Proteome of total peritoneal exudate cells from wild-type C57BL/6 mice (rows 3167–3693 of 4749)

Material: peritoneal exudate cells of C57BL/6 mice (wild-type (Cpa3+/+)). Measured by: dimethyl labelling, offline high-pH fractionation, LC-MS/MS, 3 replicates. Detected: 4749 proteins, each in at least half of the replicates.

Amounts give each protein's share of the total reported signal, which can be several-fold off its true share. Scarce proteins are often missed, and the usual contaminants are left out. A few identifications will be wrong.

symbol	amount (ppm)	found_in
Dhrs3	9.1	3/3
Mettl16	9.1	3/3
Znf593	9.1	3/3
Iqsec1	9.1	3/3
Rpl7l1	9	3/3
Mios	9	2/3
Lpl	9	3/3
Oga	9	3/3
Icam1	9	3/3
Polr2j	9	3/3
Eif2s3y	9	2/3
Mkrn2	9	2/3
Atf7ip	9	3/3
Ddx24	8.9	2/3
Gid8	8.9	3/3
Sec11c	8.9	3/3
Pid1	8.9	2/3
Dnajc11	8.9	3/3
Pcnt	8.9	3/3
Vps16	8.9	3/3
Fcer2	8.9	2/3
Rcn1	8.8	3/3
Dnajc19	8.8	2/3
Map2k4	8.8	3/3
Mindy2	8.8	3/3
Arpc1a	8.8	3/3
Nfia	8.8	3/3
Rrp9	8.8	2/3
Fhod1	8.8	3/3
Dhx38	8.8	3/3
Ubl4a	8.8	2/3
Ccdc86	8.8	3/3
Dap3	8.8	3/3
Eif2b3	8.8	2/3
Rabgef1	8.7	3/3
Dnm3	8.7	3/3
B4galnt1	8.7	3/3
Smc2	8.7	3/3
Pdlim4	8.7	2/3
Hectd1	8.7	3/3
Toe1	8.7	3/3
Ptrh2	8.7	3/3
Gpatch11	8.7	3/3
Hdac10	8.6	3/3
Nlrx1	8.6	3/3
Kmt2d	8.6	2/3
Ngdn	8.6	3/3
Vav3	8.6	3/3
Bst2	8.6	3/3
Macroh2a2	8.6	3/3
Hdgfl3	8.6	2/3
Hdac2	8.6	3/3
Tnip2	8.6	2/3
Uvrag	8.6	2/3
Snip1	8.6	2/3
Tdrd3	8.6	3/3
Mapre2	8.6	3/3
Ncam1	8.5	3/3
Setd1a	8.5	3/3
Rbm7	8.5	3/3
Dis3l2	8.5	3/3
Ubxn4	8.5	3/3
Tbc1d17	8.5	3/3
Mapkapk3	8.5	2/3
Rgs18	8.5	3/3
Prpf38b	8.5	3/3
Atxn2	8.5	2/3
Efr3a	8.4	2/3
Dus3l	8.4	3/3
Rfc1	8.4	3/3
Pde12	8.4	2/3
Cfdp1	8.4	2/3
Epn2	8.4	3/3
Epsti1	8.4	2/3
Haao	8.4	3/3
Washc4	8.4	3/3
Gba1	8.4	3/3
Pik3cd	8.4	2/3
Coasy	8.4	3/3
Ube2f/Ube2fb	8.4	2/3
Ube4b	8.4	3/3
Slc1a5	8.4	3/3
Ccdc51	8.3	3/3
Igfbp7	8.3	3/3
Rrm1	8.3	3/3
Acsl1	8.3	3/3
Hint2	8.3	2/3
Ube2j1	8.3	3/3
Amdhd2	8.3	3/3
Kdm1a	8.3	3/3
Tle3	8.3	2/3
Vamp4	8.3	3/3
Prkca	8.3	3/3
Wiz	8.2	3/3
Itch	8.2	3/3
Klc4	8.2	2/3
Sqstm1	8.2	3/3
Il1rl1	8.2	3/3
Arid1b	8.2	2/3
Slc29a3	8.2	3/3
Thoc3	8.2	3/3
Nudt16	8.2	3/3
Bcs1l	8.2	3/3
Akr1e2	8.1	3/3
Unk	8.1	3/3
Wdr3	8.1	3/3
Eny2	8.1	3/3
Ppl	8.1	3/3
Trmt2a	8.1	3/3
Cmah	8.1	3/3
Chchd6	8.1	3/3
Pus1	8.1	3/3
Prkra	8.1	2/3
Ppp3cb	8.1	3/3
Fgfr1op2	8.1	3/3
Ccdc88c	8.1	3/3
Golph3l	8	3/3
Fnbp4	8	2/3
Gtf3c1	8	2/3
Pdpr	8	3/3
Fhip2a	8	3/3
Rsbn1l	8	2/3
Trappc11	8	3/3
FRRS1	8	3/3
Tnip1	8	3/3
Fam32a	8	2/3
Smad3	8	3/3
Vps53	8	3/3
Tex264	8	3/3
Ier3ip1	8	2/3
Faim	8	2/3
Cog7	8	3/3
Rbpms	8	2/3
Dpf2	7.9	2/3
Mrpl1	7.9	3/3
Rbck1	7.9	3/3
Rbm42	7.9	3/3
Fxr2	7.9	2/3
Brix1	7.9	3/3
Gmds	7.9	3/3
Stk11ip	7.9	2/3
Ccm2	7.9	3/3
Wdr33	7.9	3/3
Tfe3/Mitf	7.9	2/3
Commd2	7.8	3/3
Mrps22	7.8	3/3
Tollip	7.8	3/3
Vps13a	7.8	3/3
Trappc9	7.8	3/3
Dgkz	7.8	3/3
Rabep1	7.8	3/3
Sorbs3	7.8	3/3
Kdm3b	7.8	3/3
Prkaa1	7.8	3/3
Golph3	7.8	3/3
Aqr	7.8	3/3
Trim14	7.7	3/3
Snca	7.7	2/3
Unc93b1	7.7	3/3
Hsd11b1	7.7	3/3
Sde2	7.7	3/3
Taf10	7.7	2/3
Gnl1	7.7	3/3
Lig3	7.7	3/3
Helz	7.7	3/3
Pros1	7.7	3/3
Mrm1	7.7	2/3
Cuta	7.7	2/3
Ncoa2	7.7	2/3
Kif2a	7.7	3/3
Zbtb8os	7.7	3/3
Clptm1l	7.7	3/3
Rdh11	7.7	3/3
Pcyt2	7.6	3/3
Osbpl11	7.6	3/3
Slc27a4	7.6	3/3
Nop53	7.6	2/3
Arl3	7.6	3/3
Pwp1	7.6	3/3
Ppp1r8	7.6	3/3
Sirt7	7.5	3/3
Sfxn2	7.5	3/3
Tram1	7.5	3/3
Smap1	7.5	3/3
Sdf4	7.5	3/3
Gcc1	7.5	3/3
Praf2	7.5	3/3
Ep400	7.5	2/3
Rpa3	7.4	2/3
Cadm3	7.4	2/3
Cdk5	7.4	3/3
Nin	7.4	3/3
Morc2a	7.4	2/3
Cep83	7.4	2/3
Mef2a	7.4	3/3
Ppwd1	7.4	2/3
Khnyn	7.4	3/3
Yme1l1	7.4	3/3
Mdc1	7.4	3/3
Noc4l	7.4	2/3
Smarcc1	7.4	3/3
Letmd1	7.4	2/3
Cdk9	7.4	3/3
Srgn	7.4	2/3
Vps41	7.4	3/3
Pggt1b	7.3	3/3
Dlg1	7.3	3/3
Borcs6	7.3	3/3
Chid1	7.3	3/3
IntS13	7.2	2/3
Psmg2	7.2	3/3
Gpkow	7.2	3/3
Trim33	7.2	3/3
Sugp1	7.2	3/3
Ube2v2	7.2	3/3
Aspscr1	7.2	3/3
Ppfibp2	7.2	3/3
Thoc6	7.2	2/3
Adam17	7.2	3/3
Med15	7.2	2/3
Gfer	7.2	3/3
Dock5	7.2	3/3
Map2k2	7.2	3/3
Ccdc137	7.2	2/3
Cluh	7.2	3/3
Grap2	7.1	3/3
Ccnk	7.1	3/3
Myo6	7.1	3/3
Cog3	7.1	3/3
Mta1	7.1	3/3
Ubl7	7.1	2/3
Nudt3	7.1	2/3
Coa7	7.1	3/3
Tm6sf1	7.1	2/3
Vps33b	7.1	3/3
Igf2r	7.1	3/3
Vps51	7.1	3/3
Tsc22d3	7.1	3/3
Ctdspl2	7.1	2/3
Gimap3/Gimap5	7.1	3/3
Jagn1	7	3/3
Msi2	7	3/3
Pafah2	7	3/3
Pcif1	7	3/3
Agpat4	7	3/3
Sh3glb2	7	3/3
Mob2	7	2/3
Rfx5	7	2/3
Prkar2b	7	3/3
Cenpa	7	2/3
Plcb2	7	3/3
Tma16	7	3/3
Dcaf8	6.9	3/3
Ppp2r5e	6.9	3/3
Mbd1	6.9	2/3
Zranb2	6.9	2/3
Aldh1l1	6.9	3/3
Tmem9b	6.9	3/3
Ppan	6.9	3/3
Bola1	6.9	3/3
Pik3c2b	6.9	3/3
Prxl2a	6.9	3/3
Rrp36	6.8	3/3
Optn	6.8	3/3
Agpat3	6.8	3/3
Appl2	6.8	3/3
Gc	6.8	2/3
Fgg	6.8	2/3
Chm	6.8	3/3
Kng1	6.8	2/3
Polb	6.8	3/3
Mospd2	6.8	3/3
Naip2	6.8	3/3
Nosip	6.8	3/3
Znf800	6.8	3/3
Sra1	6.8	2/3
Usf2	6.7	2/3
Ccs	6.7	3/3
Taco1	6.7	2/3
Hspbp1	6.7	3/3
Strip1	6.7	3/3
Ccdc12	6.7	3/3
Timm8b	6.7	3/3
Urod	6.7	3/3
Yipf5	6.7	3/3
Ipo9	6.7	3/3
Cttn	6.7	2/3
Nedd1	6.7	3/3
Stub1	6.7	3/3
Fgb	6.7	2/3
Cd5	6.7	3/3
Iba57	6.7	3/3
Atp6ap1	6.6	2/3
Pak1ip1	6.6	2/3
Setd2	6.6	3/3
Dnaja4	6.6	2/3
Csnk1d/Csnk1e	6.6	3/3
Pex14	6.6	2/3
Heatr5b	6.6	3/3
Lrch1	6.6	3/3
Mrpl44	6.6	3/3
Dhfr	6.6	2/3
Zw10	6.6	3/3
Atp2c1	6.6	2/3
Klra2	6.6	2/3
Pip4k2c	6.6	2/3
Emilin1	6.6	3/3
Snx30	6.5	3/3
Maoa	6.5	3/3
Hs1bp3	6.5	3/3
Timm10b	6.5	3/3
Cblb	6.5	3/3
Mtmr3	6.5	3/3
Arid4a	6.5	3/3
Scaf4	6.5	3/3
Eif2b1	6.5	3/3
Usp25	6.5	3/3
Tbl3	6.5	3/3
Chmp5	6.4	2/3
Erbin	6.4	3/3
Phf8	6.4	3/3
Pelp1	6.4	2/3
Heatr1	6.4	3/3
Supv3l1	6.4	3/3
Prune1	6.4	2/3
2310022A10Rik	6.4	2/3
Csnk2a2	6.4	3/3
Nup188	6.3	3/3
Rsl24d1	6.3	3/3
Rbm33	6.3	3/3
Gsk3b	6.3	3/3
Krt18	6.3	2/3
Pop1	6.3	2/3
Diablo	6.3	3/3
Tlr9	6.3	2/3
Wbp2	6.3	3/3
Vps37b	6.3	3/3
Nubp2	6.3	3/3
Mcub	6.3	3/3
Brd2	6.2	3/3
Spice1	6.2	3/3
Sh3tc1	6.2	3/3
Eif2b5	6.2	2/3
Glrx5	6.2	3/3
Elp2	6.2	2/3
Mov10	6.2	3/3
Cdv3	6.2	2/3
Crebbp	6.2	3/3
Aim2	6.2	3/3
Bcas3	6.2	2/3
Pold2	6.1	3/3
Ly9	6.1	3/3
Ppp2ca	6.1	3/3
Ngly1	6.1	3/3
Prmt5	6.1	3/3
Slc2a1	6.1	3/3
Serpina1b	6.1	3/3
Tapbpl	6.1	3/3
Dpep2	6.1	2/3
Tex10	6.1	3/3
Chmp6	6.1	2/3
Cstf1	6.1	2/3
Dcaf7	6	3/3
Exoc6	6	3/3
Taf9b	6	3/3
Epc1	6	2/3
Nudcd1	6	2/3
Kmo	6	3/3
Otud6b	6	3/3
Cfl2	6	3/3
Vps72	6	3/3
Fcgr3	6	2/3
Pacsin1	6	2/3
Ubash3b	6	3/3
Rfx1	6	3/3
Osbpl9	6	2/3
Wdr74	6	2/3
P2rx7	6	3/3
Pde6d	6	3/3
Hdhd5	6	3/3
Stam2	6	3/3
Ei24	5.9	3/3
Gprc5b	5.9	2/3
Cd72	5.9	2/3
Tox4/Tox3	5.9	3/3
Dctn5	5.9	3/3
Timm23	5.9	2/3
Mrps2	5.9	3/3
Atg16l1	5.9	3/3
Celf1	5.9	3/3
Anapc1	5.9	3/3
Sfswap	5.9	3/3
Stard5	5.8	3/3
Mrpl53	5.8	2/3
Fyn	5.8	3/3
Fbxl20	5.8	3/3
Ctnna1	5.8	3/3
Pzp	5.8	3/3
Ring1	5.8	3/3
Aida	5.8	3/3
Mrpl37	5.8	3/3
Msh2	5.8	3/3
Dynlt1	5.8	2/3
Foxk1	5.8	2/3
Ranbp9	5.8	3/3
Tp53rkb	5.7	3/3
Rrp1b	5.7	3/3
Llph	5.7	3/3
Pofut2	5.7	2/3
Colec12	5.7	2/3
Cdc23	5.7	3/3
Gramd4	5.7	3/3
Ccdc25	5.7	3/3
Cd300lg	5.7	2/3
Gcc2	5.7	3/3
Ndufb6	5.7	3/3
Luc7l	5.7	3/3
Bptf	5.7	3/3
Ddrgk1	5.7	3/3
Iglc2/Iglc3	5.6	2/3
Cul2	5.6	3/3
Adar	5.6	3/3
Ddx10	5.6	2/3
Gabpb2	5.6	3/3
Dnase2	5.6	3/3
Mrps30	5.6	3/3
Steep1	5.6	3/3
Cdk2/Cdk3	5.6	3/3
Fas	5.6	3/3
Tubgcp3	5.6	2/3
Zfp512b	5.6	2/3
Xpnpep3	5.6	3/3
Tmem63a	5.6	3/3
Acad10	5.6	3/3
Eif2b2	5.6	3/3
Cryz	5.6	2/3
Cep57	5.5	2/3
Stau1	5.5	3/3
Plekhf2	5.5	2/3
Clu	5.5	3/3
Card19	5.5	3/3
Wdr46	5.5	3/3
Gmeb2	5.5	3/3
Mrpl47	5.5	3/3
Nfya	5.5	2/3
Rnaseh2b	5.5	2/3
Abcd3	5.5	3/3
Fryl	5.5	3/3
Tbrg4	5.5	2/3
Ctsf	5.5	3/3
Slc9a6	5.5	2/3
Stx6	5.5	3/3
Lig1	5.5	2/3
Abhd6	5.5	3/3
Smpdl3b	5.5	2/3
Mrgbp	5.5	3/3
Rpa2	5.5	3/3
Blnk	5.4	3/3
Il2rg	5.4	3/3
Lrrc57	5.4	3/3
Mrps26	5.4	3/3
Psd4	5.4	3/3
Gmeb1	5.4	2/3
Ubp1	5.4	3/3
Yif1b	5.4	2/3
Cd300ld3	5.4	2/3
Cstf2t	5.4	3/3
Smc6	5.4	3/3
Chd2	5.4	3/3
Rcl1	5.4	3/3
Pals2	5.4	3/3
Usf1	5.4	3/3
Slc15a4	5.4	3/3
Mapk9	5.3	3/3
Hp	5.3	3/3
Vti1a	5.3	2/3
Utp6	5.3	3/3
Tprg1l	5.3	3/3
Upf2	5.3	3/3
Nt5c3b	5.3	3/3
Ppp1r12c	5.3	3/3
Pus7	5.3	3/3
Tssc4	5.3	2/3
Coq3	5.3	2/3
Sp2	5.3	2/3
Usp19	5.3	3/3
Ndrg3	5.3	2/3
Smc4	5.2	3/3
Ddx41	5.2	3/3
Slc6a4	5.2	3/3
Selenoo	5.2	2/3
Cc2d1a	5.2	3/3
Trabd	5.2	3/3
Crtap	5.2	2/3
Pigt	5.2	2/3
Birc6	5.2	3/3
Map4k2	5.2	2/3
Atg5	5.2	3/3
Rps6ka5	5.2	3/3
Enoph1	5.2	2/3
Ifih1	5.2	2/3
Virma	5.2	3/3
Q9D7E4	5.2	3/3
Fchsd2	5.2	2/3
Utp3	5.2	3/3
Cwc25	5.2	2/3
Rpp30	5.1	3/3
Ddx55	5.1	3/3
Rcor1/Rcor3	5.1	3/3
Dhcr7	5.1	3/3
Dhodh	5.1	3/3
Slc12a6	5.1	2/3
Cul4a	5.1	2/3
Vwa8	5.1	2/3
Bcl7b/Bcl7a	5.1	2/3
Ctdsp1	5.1	2/3
Inpp5b	5.1	3/3
Fn3krp	5.1	3/3
Grcc10	5	3/3
Ube2r2	5	2/3
Taf4	5	3/3
Slc7a8	5	3/3
Ndc1	5	3/3
Vnn1	5	2/3
Txnl4a	5	3/3
Snx15	5	2/3
Xpo4	5	3/3